Title: Metabolite changes after global ischemia-reperfusion in isolated hearts of sedentary rats

Hearts from sedentary adult Sprague-Dawley rats were isolated and subjected to global ischemia followed by reperfusion, then compared with hearts from sedentary rats that were not injured. Without blood flow, the heart muscle shifts to anaerobic glycolysis and its mitochondria lose function. Metabolites were measured by gas chromatography-mass spectrometry.

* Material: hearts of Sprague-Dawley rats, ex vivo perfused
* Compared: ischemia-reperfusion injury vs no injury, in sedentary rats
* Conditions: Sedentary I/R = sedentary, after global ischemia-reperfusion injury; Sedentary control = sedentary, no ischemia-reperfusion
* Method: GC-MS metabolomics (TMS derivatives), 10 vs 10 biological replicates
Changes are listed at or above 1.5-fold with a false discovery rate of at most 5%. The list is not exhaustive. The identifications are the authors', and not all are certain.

Of 55 compounds compared, 7 were higher and 8 lower in “Sedentary I/R” than in “Sedentary control”.

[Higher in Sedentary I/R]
* Glycerol 3-phosphate	7.5x
* Glucose 6-phosphate	2.9x
* Succinic acid	2.3x
* Lactic acid	2x
* Citric acid or Isocitric acid	1.9x
* Ketohexose	1.9x
* Myristic acid or Pentadecanol	1.7x

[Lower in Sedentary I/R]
* Aspartic acid	2.9x
* Serine	2.7x
* Histidine	2.4x
* Proline	2.2x
* Dehydroascorbic acid	1.9x
* Glutamine	1.8x
* Creatinine	1.8x
* Glutamic acid	1.7x

Glycerol 3-phosphate, glucose 6-phosphate, lactate and succinate rise, a pattern typical of anaerobic metabolism and a stalled respiratory chain during ischemia. Aspartate, glutamate, glutamine, serine, histidine and proline fall. This fits the amino-acid and nitrogen-metabolism changes the study highlights.